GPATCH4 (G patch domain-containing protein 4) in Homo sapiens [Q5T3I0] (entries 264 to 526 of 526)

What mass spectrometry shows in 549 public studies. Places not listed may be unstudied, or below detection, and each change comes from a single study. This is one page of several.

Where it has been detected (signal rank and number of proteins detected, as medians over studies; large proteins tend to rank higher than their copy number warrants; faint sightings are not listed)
SK-MEL-239 cells — no. 3300 of 4700 (1 study)
T24 cells — no. 4300 of 7700 (2 studies, 3300 to 5300)
SCaBER cells — no. 3600 of 5400 (1 study)
H441 cells — no. 4300 of 7700 (2 studies, 4100 to 4500)
GSC456 glioblastoma stem cells — no. 4200 of 7000 (1 study)
OV81.2 cells — no. 4200 of 7200 (1 study)
colon organoids — no. 4300 of 7500 (1 study)
HMy2.C1R cells — no. 4400 of 7700 (1 study)
pericytes — no. 4000 of 6500 (1 study)
D283 Med cells — no. 4900 of 9600 (1 study)
QBI-293 cells — no. 4200 of 7000 (1 study)
HFFF2 cells — no. 4200 of 6700 (1 study)
K029A cells — no. 4200 of 6600 (1 study)
metastatic pancreatic ductal adenocarcinoma tumor — no. 4300 of 7000 (1 study)
EA.hy926 cells — no. 4600 of 7900 (2 studies)
iPSC-derived midbrain progenitor cells — no. 4200 of 6700 (1 study)
mesenchymal stem cells — no. 4200 of 6300 (1 study)
AsPC-1 cells — no. 4300 of 6700 (1 study)
GAMG cells — no. 4600 of 7400 (1 study)
valve interstitial cells — no. 4700 of 7600 (1 study)
bone marrow mesenchymal stem cells — no. 4500 of 7100 (1 study)
pancreatic neuroendocrine neoplasm — no. 4500 of 7000 (1 study)
cancer-associated fibroblasts — no. 4300 of 6400 (1 study)
fibroblasts (Homo sapiens with Human betaherpesvirus 5) — no. 4500 of 6900 (1 study)
cholangiocytes — no. 5000 of 7500 (1 study)
SW1463 cells — no. 5300 of 8600 (1 study)
CD34+ hematopoietic stem/progenitor cells — no. 4800 of 7000 (1 study)
mobilized peripheral blood CD34+ cells — no. 5300 of 8300 (1 study)
melanoma cells — no. 5100 of 7400 (1 study)
leukemic stem/progenitor cells — no. 5400 of 7800 (1 study)
lung — no. 6100 of 8800 (1 study)
NCI-H660 cells — no. 6500 of 9500 (1 study)

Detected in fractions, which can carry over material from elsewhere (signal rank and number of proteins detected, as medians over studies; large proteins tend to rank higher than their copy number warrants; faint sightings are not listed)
HCT116 cells, nucleoli — no. 86 of 970 (1 study)
Huh7 cells, nucleus — no. 230 of 4200 (1 study)
HEK293 cells, polysome fractions 11-20 — no. 190 of 2300 (1 study)
HEK293T cells, microsomes — no. 480 of 6400 (1 study)
naive pluripotent stem cells, chromatin — no. 460 of 5600 (1 study)
K562 cells, lysosomes — no. 460 of 3700 (1 study)
Huh7 cells, polysomes — no. 250 of 990 (1 study)
HEK293 cells, polysome fractions 9-10 — no. 440 of 2900 (1 study)
Huh7 cells, polysomes (Homo sapiens with Dengue virus) — no. 250 of 880 (1 study)
Huh7 cells, polysomes (Homo sapiens with Poliovirus) — no. 260 of 990 (1 study)
Huh7 cells, polysomes (Homo sapiens with Zika virus) — no. 280 of 960 (1 study)
HEK293 cells, chromatin — no. 810 of 4500 (1 study)
H1299 cells, nuclear inclusions — no. 740 of 3300 (1 study)
HEK293F cells, nucleus — no. 960 of 5100 (1 study)
HEK293 cells, Sarkosyl-soluble fraction — no. 820 of 3300 (1 study)
fibroblasts, nucleus — no. 1300 of 6600 (1 study)
fibroblasts, nucleus (Homo sapiens with Murine respirovirus) — no. 1300 of 6600 (1 study)
K562 cells, lysosomal insoluble fraction — no. 1100 of 3600 (1 study)

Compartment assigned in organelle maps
nucleus — U2OS cells, NCI-H1975 cells, THP-1 cells, CFBE41o- cells
high-density nucleosol, including ribosome — HCC827 cells, NCI-H322 cells

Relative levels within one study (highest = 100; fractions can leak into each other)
autonomic ganglia cancer cell lines 100, prostate cancer cell lines 78, esophagus cancer cell lines 75, bone cancer cell lines 74, down to thyroid cancer cells 27
SK-BR-3 cells 100, HCC1954 cells 90, HCC1937 cells 85, LCC2 cells 67, down to HCC70 cells 37
induced pluripotent stem cells 100, embryoid bodies 70, foreskin fibroblasts 29
embryonic stem cells 100, embryoid bodies 52, foreskin fibroblasts 47
embryonic stem cells 100, foreskin fibroblasts 46, embryoid bodies 41
PLB-985 cells 100, PL-21 cells 95, SIG-M5 cells 75, U-937 cells 74, down to MOLM-13 cells 21
A375 cells 100, G-361 cells 47, SH-4 cells 40, RPMI-7951 cells 29, down to SK-MEL-1 cells 25
TANOUE cells 100, MN-60 cells 84, ALL-PO cells 78, 697 cells 69, down to MOLT-13 cells 27
KYSE-270 cells 100, SU.86.86 cells 73, TT cells 43, COR-L24 cells 3
induced pluripotent stem cells 100, HUVEC 9, iPSC-derived endothelial cells 8
HEK293T cells 100, SK-N-AS cells 79, Jurkat cells 50, CAL-33 cells 37
HEK293T cells 100, HCT116 cells 70, U2OS cells 53, RPE1 cells 37
HuH-1 cells 100, HLF cells 70, HLE cells 65, Huh7 cells 50, down to SNU-387 cells 13
BLM cells 100, SK-MEL-147 cells 82, NCI-H2030 cells 54, SK-MEL-2 cells 53, down to MCF7 cells 26
PANC-1 cells 100, Panc 10.05 cells 61, MIA PaCa-2 cells 59, SW1990 cells 56, down to AsPC-1 cells 23
HuH-1 cells 100, HLF cells 69, HLE cells 64, Huh7 cells 50, down to SNU-387 cells 13
fractions of HEK293T cells: microsomes 100, whole 28, REEP5-positive ER membrane vesicles 24
fractions of HEK293T cells: microsomes 100, SEC61b-positive ER membrane vesicles 50, whole 38

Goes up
LPS (24 h) vs untreated [differentiated polarized monolayers of human ARPE-19 cells]: 1.3× (n=3)
EBV infection (2 days) vs uninfected [primary B cells isolated from human peripheral blood and cultured]: 4× (n=3)
EBV infection (4 days) vs uninfected [primary B cells isolated from human peripheral blood and cultured]: 3.4× (n=3)
EBV infection (7 days) vs uninfected [primary B cells isolated from human peripheral blood and cultured]: 2.4× (n=3)
EBV infection (14 days) vs uninfected [primary B cells isolated from human peripheral blood and cultured]: 1.6× (n=3)
EBV infection (28 days) vs uninfected [primary B cells isolated from human peripheral blood and cultured]: 1.4× (n=3)
FBL knockdown vs scrambled control, 48 h [cultured human cells]: 1.4× (n=3)
FBL knockdown vs scrambled control, 96 h [cultured human cells]: 1.7× (n=3)
heat shock vs control [crude chromatin fraction of human HEK293 cells]: 2× (n=3)
heat shock followed by recovery vs control [crude chromatin fraction of human HEK293 cells]: 2.1× (n=3)
hypoxia (1% O2, 1 week) vs normoxia (21% O2) [human HEK293 wild-type cells]: 1.9× (n=3)
HCMV infection (48 h) vs mock, in wild-type cells [human HFF-1 foreskin fibroblasts]: 1.8× (n=4)
HCMV infection (72 h) vs mock, in wild-type cells [human HFF-1 foreskin fibroblasts]: 2.5× (n=4)
50 µM mitragynine (24 h) vs DMSO vehicle [human HT-29 colorectal adenocarcinoma cells]: 1.8× (n=5)
iPSC 201B7 vs parental dermal fibroblasts [human induced pluripotent stem cells 201B7 vs human dermal fibroblasts HDF1388 in culture]: 13× (n=3)
chronic BRAF-inhibitor resistant vs parental, both DMSO-treated [human K029A melanoma cells]: 2.2× (n=3)
large cell carcinoma vs adenocarcinoma [early-stage non-small cell lung cancer tumours]: 1.3× (n=22)
stimulation (anti-CD3/CD28, IL-12, IL-18, 18 h) vs IL-2 only [IL-2 expanded human MAIT cells isolated from blood and cultured]: 2.3× (n=4)
12 h after enzymatic dissociation vs undissociated monolayer [human induced pluripotent stem cell-derived retinal pigment epithelium monolayers]: 2.5× (n=3)
48 h after enzymatic dissociation vs undissociated monolayer [human induced pluripotent stem cell-derived retinal pigment epithelium monolayers]: 2× (n=3)
10 µM TBBPA vs DMSO (8 days) [in vitro differentiated human SGBS adipocytes]: 2× (n=4)
chronic vs acute stimulation at day 6 [in vitro stimulated primary human T cells]: 2.3× (n=3)

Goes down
6 Gy irradiation (48 h) vs untreated, in PBRM1 knockout cells [human 1BR3-hTERT immortalized fibroblasts]: 2× (n=2)
PeS-9 (4 µM, 48 h) vs DMSO vehicle [human 22Rv1 prostate cancer cells]: 1.5× (n=3)
gefitinib (48 h) vs untreated, both with control siRNA [human A431 epidermoid carcinoma cells]: 1.5× (n=3)
differentiated cells vs stem cells [differentiated epithelial cells of human colon organoids grown in vitro vs stem cells of human colon organoids grown in vitro]: 1.9× (n=3)
cortical organoids (IDMA medium) vs undifferentiated iPSCs [10-week cortical organoids differentiated from human induced pluripotent stem cells vs human induced pluripotent stem cells (UCLiOO017-A-1 line)]: quantified only in iPSC (n=3)
14 days of differentiation (PBS) vs undifferentiated [human neural stem cells differentiated in culture for 14 days vs human neural stem cells in culture]: 2.8× (n=3)
embryoid bodies vs iPSCs [embryoid bodies differentiated from human hi12 iPSCs vs human hi12 induced pluripotent stem cells]: 1.4× (n=3)
embryoid body differentiation vs undifferentiated stem cells [embryoid bodies differentiated from human H9 embryonic stem cells vs human H9 embryonic stem cells]: 1.9× (n=3)
embryoid body differentiation vs undifferentiated stem cells [embryoid bodies differentiated from human HS980 embryonic stem cells vs human HS980 embryonic stem cells]: 2.5× (n=3)
polychromatophilic stage vs late basophilic stage [FACS-sorted erythroid cells from in vitro differentiation of human CD34+ hematopoietic stem and progenitor cells]: 2.5× (n=4)
5 µM FRB44 vs untreated [patient-derived GNS166 glioma stem cells cultured as adherent neural stem cell cultures]: 1.8× (n=4)
5 µM FRB56 vs untreated [patient-derived GNS166 glioma stem cells cultured as adherent neural stem cell cultures]: 1.7× (n=4)
YRDC knockdown vs control knockdown, both in high threonine medium [human GSC456 glioblastoma stem cells]: 1.6× (n=4)
gefitinib-resistant HCC827/GR vs parental HCC827 [human HCC827 lung adenocarcinoma cells]: 3.1× (n=3)
TGFB1 (10 ng/mL, 48 h) vs untreated [human HCCLM3 hepatocellular carcinoma cells]: 2.2× (n=3)
miR-497-5p mimic vs negative control mimic [human HCT116 colorectal cancer cells]: 1.6× (n=3)
dTAG ligand treatment vs untreated [human HCT116 cells with dTAG-tagged Symplekin]: 1.7× (n=4)
MRPS27 knockout vs wild type [human HEK293 cells]: quantified only in wild-type (n=4)
AOX expression in COX6B1 knockout vs COX6B1 knockout [human HEK293 cells]: 1.5× (n=3)
chronic heat stress 39 °C for 4 days vs 37 °C, wild type [human HEK293T cells]: 1.8× (n=3)
chronic heat stress 39 °C for 4 days vs 37 °C, Hsp90α knockout [human HEK293T cells]: 2.6× (n=3)
chronic heat stress 39 °C for 1 day vs 37 °C, Hsp90β knockout [human HEK293T cells]: 1.6× (n=3)
chronic heat stress 39 °C for 4 days vs 37 °C, Hsp90β knockout [human HEK293T cells]: 2.9× (n=3)
14 days on 2D polystyrene vs day 0 [CD34-positive hematopoietic stem cells from mobilized peripheral blood of healthy donors, expanded in vitro]: 2.4× (n=4)
14 days on 3D PDMS scaffolds vs day 0 [CD34-positive hematopoietic stem cells from mobilized peripheral blood of healthy donors, expanded in vitro]: 6.1× (n=4)
day 11 vs day 7 of culture [human hematopoietic stem cells cultured ex vivo]: 3.9× (n=4)
MVA infection with cytosine arabinoside (18 h) vs mock-infected [human HFFF-TERT telomerase-immortalised foreskin fibroblasts]: 1.8× (n=2)
venetoclax-azacitidine resistant subline vs parental [human HL-60 acute myeloid leukemia cells]: 1.9× (n=4)
Torin2 (24 h) vs DMSO [human HMC3 microglial cells]: 1.5× (n=3)
miR-940 overexpression vs control pre-miR transfection [human HT-1080 fibrosarcoma cells]: 1.5× (n=4)
PSTK knockout vs wild type [human HT-1080 cells]: 1.6× (n=5)
PSTK knockout vs wild type, both treated with BSO [human HT-1080 cells]: 1.7× (n=5)
PHD2 and GSTP1 double knockout vs control [human HT29 colorectal cancer cells]: 1.5× (n=3)
SARS-CoV infection (48 h) vs mock [human Huh7 hepatoma cells]: 1.3× (n=3)
day 7 vs day 0 of differentiation [human imBMEP-A immortalized bone marrow erythroid progenitor cells]: 2× (n=8)
replicative senescent vs proliferative [NP-40-insoluble fraction of human IMR90 lung fibroblasts]: 1.6× (n=4)
replicative senescent vs proliferative, both ATP-supplemented [NP-40-insoluble fraction of human IMR90 lung fibroblasts]: 1.6× (n=4)
Inflachromene (5 days) vs untreated [proliferative early-passage human IMR90 lung fibroblasts]: 1.7× (n=3)
DMAG-17 (3 days) vs untreated [proliferative early-passage human IMR90 lung fibroblasts]: 1.7× (n=3)
serum starvation (0.01% FBS, 1 day) vs complete medium [proliferative early-passage human IMR90 lung fibroblasts]: 1.9× (n=3)
replicative senescence vs proliferative [human IMR90 lung fibroblasts]: 1.5× (n=4)
induced hepatocytes vs iPSCs, both control [induced hepatocytes differentiated from human iPSCs in culture vs human induced pluripotent stem cells]: quantified only in iPSC control (n=5)
Ngn2-induced neurons (18 days) vs hiPSCs [human hiPSC-derived Ngn2-induced neurons vs human hiPSCs]: 2.3× (n=2)
day 1 vs day 0 of neuronal differentiation [H9 human embryonic stem cells differentiating into induced neurons by NGN2 induction]: 4.1× (n=2)
day 2 vs day 0 of neuronal differentiation [H9 human embryonic stem cells differentiating into induced neurons by NGN2 induction]: 7× (n=2)
day 4 vs day 0 of neuronal differentiation [H9 human embryonic stem cells differentiating into induced neurons by NGN2 induction]: 6.7× (n=2)
day 6 vs day 0 of neuronal differentiation [H9 human embryonic stem cells differentiating into induced neurons by NGN2 induction]: 7.1× (n=2); this study has 3 more such comparisons
day 7 of neuronal induction vs undifferentiated iPSCs [human iPSC-derived cells carrying doxycycline-inducible NGN2, cultured feeder-free]: 2.9× (n=3)
day 14 of neuronal induction vs undifferentiated iPSCs [human iPSC-derived cells carrying doxycycline-inducible NGN2, cultured feeder-free]: 2.9× (n=3)
iPSC-derived endothelial cells (day 21) vs undifferentiated iPSCs [human iPSC-derived endothelial cells vs human induced pluripotent stem cells]: 9.6× (n=3)
day 17 of differentiation vs day 0 [human induced pluripotent stem cells differentiated into keratinocytes in culture]: 3.5× (n=5)
day 3 of neuronal differentiation vs undifferentiated iPSCs [human KOLF2.1J iPSCs differentiated into neurons in culture]: 2.7× (n=5)
day 7 of neuronal differentiation vs undifferentiated iPSCs [human KOLF2.1J iPSCs differentiated into neurons in culture]: 8.2× (n=5)
day 10 of neuronal differentiation vs undifferentiated iPSCs [human KOLF2.1J iPSCs differentiated into neurons in culture]: 13× (n=5)
day 14 of neuronal differentiation vs undifferentiated iPSCs [human KOLF2.1J iPSCs differentiated into neurons in culture]: 19× (n=5); this study has 2 more such comparisons
day 1 vs day 0 of doxycycline-induced NGN3 differentiation [human NGN3-inducible iPSC-derived neurons (NGN3m line) differentiated in culture]: 1.8× (n=3)
day 3 vs day 0 of doxycycline-induced NGN3 differentiation [human NGN3-inducible iPSC-derived neurons (NGN3m line) differentiated in culture]: 3.1× (n=3)
day 5 vs day 0 of doxycycline-induced NGN3 differentiation [human NGN3-inducible iPSC-derived neurons (NGN3m line) differentiated in culture]: 3.7× (n=3)
day 4 of differentiation vs day 0 iPSCs [human Ff-I01 iPSCs differentiated into hepatocyte-like cells in 2D culture]: 2.2× (n=2)
day 9 of differentiation vs day 0 iPSCs [human Ff-I01 iPSCs differentiated into hepatocyte-like cells in 2D culture]: 3.1× (n=3)
day 11 of differentiation vs day 0 iPSCs [human Ff-I01 iPSCs differentiated into hepatocyte-like cells in 2D culture]: 2.8× (n=3)
day 13 of differentiation vs day 0 iPSCs [human Ff-I01 iPSCs differentiated into hepatocyte-like cells in 2D culture]: 3.7× (n=3); this study has 2 more such comparisons
apical-out suspension culture vs Matrigel culture, both in differentiation medium for 6 days [human jejunal enteroids derived from adult stem cells]: quantified only in Matrigel enteroids (n=4)
pitavastatin (24 h) vs DMSO, in BRAF-inhibitor resistant cells [human K029A melanoma cells]: 1.3× (n=3)
heat shock (0 h recovery) vs mock shock [NP-40-soluble proteins of human K562 cells]: 1.8× (n=3)
heat shock (1 h recovery) vs mock shock [NP-40-soluble proteins of human K562 cells]: 1.9× (n=3)
heat shock (2 h recovery) vs mock shock [NP-40-soluble proteins of human K562 cells]: 1.5× (n=3)
ATP6V1E1 knockdown vs non-targeting control [lysosomes isolated by Lyso-IP from human K562 CRISPRi cells (total lysosomal extract)]: 2.5× (n=3)
imatinib vs untreated in K562 [human K562 chronic myeloid leukemia cells and their imatinib-resistant derivative ImR]: 1.5× (n=4)
differentiation day 1 (24 h) vs proliferating myoblasts (day -1) [immortalized human KM155C25 skeletal muscle satellite cells]: 1.8× (n=3)
differentiation day 2 (48 h) vs proliferating myoblasts (day -1) [immortalized human KM155C25 skeletal muscle satellite cells]: 1.5× (n=3)
differentiation day 3 (72 h) vs proliferating myoblasts (day -1) [immortalized human KM155C25 skeletal muscle satellite cells]: 1.9× (n=3)
differentiation day 4 (96 h) vs proliferating myoblasts (day -1) [immortalized human KM155C25 skeletal muscle satellite cells]: 2× (n=3)
10 nM R1881 vs ethanol vehicle [human LNCaP cells grown in charcoal-stripped serum medium]: 1.5× (n=3)
TGF-β1 (10 days) vs untreated [human MCF10A cells]: 1.6× (n=2)
long-term estrogen-deprived (LTED) cells in their own estrogen-free medium vs parental cells in normal medium [human MCF7 breast cancer cells]: 1.9× (n=3)
long-term estrogen deprivation vs parental regular medium [human MCF7 breast cancer cells]: 1.8× (n=3)
palbociclib (7 days) vs DMSO, in serum-containing medium [human MDA-MB-231 breast cancer cells]: 3.5× (n=2)
palbociclib (7 days) vs DMSO, serum-free medium for the last 24 h [human MDA-MB-231 breast cancer cells]: 2.5× (n=3)
radioresistant vs parental (radiosensitive) [human MDA-MB-231 triple-negative breast cancer cells]: 2.2× (n=3)
YKL-06-102 (24 h) vs DMSO [human MM.1S multiple myeloma cells]: 1.3× (n=2)
dexamethasone plus spironolactone 10 µM vs solvent control [human MM1.S multiple myeloma cells]: 1.6× (n=4)
100 nM crenolanib vs DMSO control [human MOLM-14 acute myeloid leukemia cells]: 2.4× (n=3)
crenolanib plus HPI-1 combination vs DMSO control [human MOLM-14 acute myeloid leukemia cells]: 1.6× (n=3)
HPV8 E7 expression vs empty vector [human N/TERT keratinocytes grown on fibronectin-coated dishes for 96 h]: quantified only in Empty vector (n=6)
RMC-7977 (168 h) vs DMSO [human PANC-1 pancreatic cancer cells]: 1.7× (n=3)
5 uM brequinar (24 h) vs DMSO [human PaTu-8902 pancreatic cancer cells]: 1.4× (n=3)
5 uM brequinar (7 days) vs DMSO [human PaTu-8902 pancreatic cancer cells]: 1.4× (n=3)
STAU1 knockdown vs control [human RD embryonal rhabdomyosarcoma cells]: 3.4× (n=3)
day 3 vs day 0 of neuronal induction, 2D culture [human ReNcell neural stem cells differentiated into neurons]: 4.4× (n=2)
day 8 vs day 0 of neuronal induction, 2D culture [human ReNcell neural stem cells differentiated into neurons]: 4.9× (n=2)
day 18 vs day 0 of neuronal induction, 2D culture [human ReNcell neural stem cells differentiated into neurons]: 3.5× (n=2)
day 3 vs day 0 of neuronal induction, 3D culture [human ReNcell neural stem cells differentiated into neurons]: 2.9× (n=2); this study has 2 more such comparisons
CTCF degradation by IAA (48 h) vs untreated [human SEM B-cell acute lymphoblastic leukemia cells carrying an auxin-inducible degron on CTCF]: 1.6× (n=3)
differentiated vs undifferentiated, wild type [human SH-SY5Y neuroblastoma cells]: 2.1× (n=3)
retinoic acid in 10% FBS for 6 days vs undifferentiated [human SH-SY5Y neuroblastoma cells]: 2.3× (n=3)
retinoic acid then retinoic acid plus TPA in 10% FBS for 6 days vs undifferentiated [human SH-SY5Y neuroblastoma cells]: 2.6× (n=3)
retinoic acid in 3% FBS for 6 days vs undifferentiated [human SH-SY5Y neuroblastoma cells]: 2.9× (n=3)
retinoic acid then retinoic acid plus TPA in 3% FBS for 6 days vs undifferentiated [human SH-SY5Y neuroblastoma cells]: 2.4× (n=3)
4 days vs 0 min of differentiation [human pluripotent stem cells differentiating into cerebral organoids]: 1.3× (n=4)
8 days vs 0 min of differentiation [human pluripotent stem cells differentiating into cerebral organoids]: 1.6× (n=4)
DOT1L inhibitor plus EZH2 inhibitor vs DMSO [human SU-DHL-6 diffuse large B cell lymphoma cells]: 1.6× (n=4)
hypoxia vs normoxia, both at pH 7.4 [human SW1222 colorectal cancer cells]: 1.9× (n=3)
hypoxia vs normoxia, both at pH 6.4 [human SW1222 colorectal cancer cells]: 1.9× (n=3)
day 60 vs day 40 [intact dorsal forebrain-enriched telencephalic organoids grown from human H9 embryonic stem cells]: 1.4× (n=3)
40 nM bis-HTE-dd-cGAMP for 18 h vs untreated [human THP-1 monocytic cells]: 1.8× (n=4)
MVA infection (12 h) vs mock-infected (12 h) [PMA-differentiated human THP-1 macrophages]: 1.6× (n=2)
MVA infection with cytosine arabinoside (12 h) vs mock-infected (12 h) [PMA-differentiated human THP-1 macrophages]: 1.5× (n=2)
2% DMSO vs N2B27 medium without DMSO [human naive pluripotent stem cells differentiated in 2D culture toward trophectoderm]: 1.6×
prostratin vs untreated [human U1 promonocytic cells latently infected with HIV-1]: 1.3× (n=3)
DON vs untreated [human U1 promonocytic cells latently infected with HIV-1]: 1.4× (n=3)
prostratin vs untreated [human U937 promonocytic cells]: 1.4× (n=3)
DON vs untreated [human U937 promonocytic cells]: 1.6× (n=3)
DON plus prostratin vs untreated [human U937 promonocytic cells]: 1.7× (n=3)
aging vs control [human WI-38 fibroblast cells]: 3.4×

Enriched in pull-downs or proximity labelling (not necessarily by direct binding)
KRAS G12V PhastID pull-down vs no-bait control [PhastID proximity-labeling streptavidin pull-downs from human A549 cells]: 4.8× (n=3)
DHX15 pull-down vs control IgG [immunoprecipitates from cultured human cells carrying a control Renilla sgRNA]: 3× (n=3)
GFP-TAF2-IDR pull-down vs control pull-down [anti-GFP pull-downs from human cultured cells]: 2.5× (n=4)
ADAR1 p110 wild-type bait vs GFP control bait, no interferon [tagged-bait pull-downs from human Flp-In T-REx 293 cells]: quantified only in p110 WT untreated (n=3)
ADAR1 p150 wild-type bait vs GFP control bait, no interferon [tagged-bait pull-downs from human Flp-In T-REx 293 cells]: quantified only in p150 WT untreated (n=2)
ADAR1 p110 wild-type bait vs GFP control bait, interferon treated [tagged-bait pull-downs from human Flp-In T-REx 293 cells]: quantified only in p110 WT IFN (n=3)
ADAR1 p150 wild-type bait vs GFP control bait, interferon treated [tagged-bait pull-downs from human Flp-In T-REx 293 cells]: quantified only in p150 WT IFN (n=3)
TurboID-PARP7 pull-down vs parental cells without TurboID [streptavidin pull-downs of biotinylated proteins from human HAP1 cells]: quantified only in TurboID-PARP7 (n=3)
DDX5 IP vs IgG IP, SINV-infected [anti-DDX5 immunoprecipitates from human HCT116 cells]: quantified only in SINV DDX5 (n=3)
TSR1-GFP pull-down vs untagged control [anti-GFP pull-downs from human HCT116 cells]: 3.7× (n=3)
ZCCHC4-GFP pull-down vs GFP alone [anti-GFP pull-downs from human HEK293 cells expressing ZCCHC4-GFP vs anti-GFP pull-downs from human HEK293 cells expressing GFP]: quantified only in ZCCHC4-GFP (n=6)
wild-type FUBI-eS30-StHA pull-down vs HASt-GFP pull-down [StrepTactin pull-downs from human HEK293 Flp-In T-REx cells]: quantified only in FUBI-eS30 WT (n=3)
G73,74A FUBI-eS30-StHA pull-down vs HASt-GFP pull-down [StrepTactin pull-downs from human HEK293 Flp-In T-REx cells]: quantified only in G73,74A mutant (n=3)
G74V FUBI-eS30-StHA pull-down vs HASt-GFP pull-down [StrepTactin pull-downs from human HEK293 Flp-In T-REx cells]: quantified only in G74V mutant (n=3)
TurboID-UPF3B wild type vs TurboID control [proximity-labelled proteins in human Flp-In T-REx 293 UPF3B knockout cells]: 2.7× (n=3)
RNPS1 C-terminal deletion-TurboID vs NLS-TurboID control [streptavidin pull-downs of biotinylated proteins from human HEK293 Flp-In T-REx cells expressing FLAG-TurboID constructs]: 2.1× (n=4)
full-length RNPS1-UltraID vs NLS-UltraID control [streptavidin pull-downs of biotinylated proteins from human HEK293 Flp-In T-REx cells expressing Myc-UltraID constructs]: 8.3× (n=4)
TurboID-SCAPER pull-down vs untagged cells, both with combretastatin A4 [streptavidin pull-downs of biotinylated proteins from human Flp-In T-REx HEK293 cells]: 3.7× (n=2)
Flag-GNL3 pull-down vs Flag vector control pull-down [anti-Flag pull-downs from human HEK293 cells stably expressing Flag vector or Flag-GNL3]: quantified only in Flag-GNL3 (n=3)
anti-CCT3 IP vs mock IgG IP, nuclear fraction [pull-downs from the nuclear fraction of DSP-crosslinked human HEK293-F cells]: quantified only in nucleus CCT3 (n=4)
organic solvent extraction followed by Ti4+-IMAC capture vs total cell lysate [human 293T cells]: 16× (n=3)
DDX21 wild-type BioID vs GFP BioID control [BioID proximity-labeling samples from human HEK293T cells]: 3.8× (n=3)
TurboID-FOXI1 pull-down vs TurboID alone [streptavidin pull-downs from human 293T cells expressing TurboID]: 3.8× (n=3)
TRMT112-BirA* pull-down vs eGFP-BirA* [BioID streptavidin pull-downs from human HEK293T cells]: quantified only in TRMT112 WT (n=5)
CEP70 CC1-2 fragment pull-down vs RAF1 control pull-down [anti-FLAG pull-downs from human HEK293T cells transfected with N-terminal Strep-Flag-tagged constructs]: quantified only in CEP70 CC1-2 (n=6)
FLAG-SpCas9 wild type pull-down vs FLAG empty vector [anti-FLAG pull-downs from human HEK293T cells]: 2.4× (n=3)
FLAG-SpCas9 EAAE mutant pull-down vs FLAG empty vector [anti-FLAG pull-downs from human HEK293T cells]: 2.4× (n=2)
MBD3-3xFLAG pull-down vs untagged control pull-down [anti-FLAG pull-downs from nuclear extract of human induced pluripotent stem cells]: quantified only in MBD3-FLAG (n=3)
anti-DCAF1 pull-down vs IgG pull-down, VPR08 (300)-treated cells [immunoprecipitates from human JJN3 myeloma cells]: quantified only in DCAF1 VPR08 300 (n=3)
HILPDA-TurboID pull-down vs NES-TurboID pull-down [streptavidin pull-downs from human RCC4 clear cell renal carcinoma cells expressing TurboID fusions]: 8.4× (n=2)
poly(I:C) vs poly(C) [nucleic acid affinity pull-downs from lysates of human THP-1 cells]: 13× (n=4)

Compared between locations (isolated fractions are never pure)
nucleus vs cytosol, resting cells [Homo sapiens CD4+ T cells]: 4.1× higher (n=3)
nucleus vs cytoplasm in mock-infected cells [Homo sapiens cultured cells]: 40× higher (n=4)
fibroblasts vs iPSCs [Homo sapiens]: 3.2× lower (n=3)
foreskin fibroblasts vs H9 embryonic stem cells [Homo sapiens]: 2.1× lower (n=3)
foreskin fibroblasts vs HS980 embryonic stem cells [Homo sapiens]: 2.2× lower (n=3)
nuclear fraction vs cytoplasmic fraction [Homo sapiens HEK293F cells]: 13× higher (n=4)
microsomes vs cell lysate [human HEK293T cells expressing cleavable epitope-tagged REEP5]: 3.3× higher (n=3)
microsomes vs cell lysate [human HEK293T cells expressing cleavable epitope-tagged SEC61b]: 2.5× higher (n=3)
HLE cells vs PH5CH hepatocytes [Homo sapiens]: 1.6× higher (n=3)
HUVECs vs iPSCs [Homo sapiens]: 11× lower (n=3)
nucleus vs cytosol [human neural stem cells]: 1.6× higher (n=4)

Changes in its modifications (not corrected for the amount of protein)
S130 phosphorylation (Q5T3I0): CT45 siRNA vs control siRNA, untreated [human 59M ovarian cancer cells]: 1.8× lower (n=4)
S130 phosphorylation (Q5T3I0): MRTX1257 (72 h) vs DMSO [human NCI-H358 lung cancer cells]: 1.5× lower (n=4)
S130 phosphorylation (Q5T3I0): DYRK1B-SFB overexpression (doxycycline, 36 h) vs DYRK1B control line [human RPE1 epithelial cells]: 1.4× lower (n=2)
S130 phosphorylation (Q5T3I0): MRTX1257 (72 h) vs DMSO [human SW837 colorectal cancer cells]: 1.4× lower (n=4)
S137 phosphorylation (Q5T3I0): okadaic acid vs untreated [human retinal pigment epithelial cells]: 1.4× lower (n=3)
S139 phosphorylation (Q5T3I0): okadaic acid vs untreated [human retinal pigment epithelial cells]: 1.4× lower (n=3)
S220 phosphorylation (Q5T3I0): MRTX1257 (24 h) vs DMSO [human NCI-H358 lung cancer cells]: 1.3× lower (n=4)
S220 phosphorylation (Q5T3I0): MRTX1257 (72 h) vs DMSO [human NCI-H358 lung cancer cells]: 1.6× lower (n=4)
S220 phosphorylation (Q5T3I0): 8 days vs 0 min of differentiation [human pluripotent stem cells differentiating into cerebral organoids]: 2× lower (n=4)
T38 phosphorylation (Q5T3I0): 2 µM rosiglitazone vs solvent control [differentiated human SGBS adipocytes at day 12]: 15× higher (n=4)
T4 phosphorylation (Q5T3I0): HBSS starvation (1 h) vs fed DMEM [human A549 cells]: 1.7× lower (n=6)
T4 phosphorylation (Q5T3I0): 30 min anti-IgM stimulation vs unstimulated, both with DMSO solvent [human BL-2 Burkitt lymphoma cells]: 1.9× lower (n=2)
T4 phosphorylation (Q5T3I0): vvDD-IL2 vaccinia virus infection vs mock [human PANC-1 pancreatic carcinoma cells]: 1.7× lower (n=4)
T4 phosphorylation (Q5T3I0): LB-100 (4 µM, 12 h) vs untreated [human SW-480 colorectal adenocarcinoma cells]: 2× higher (n=4)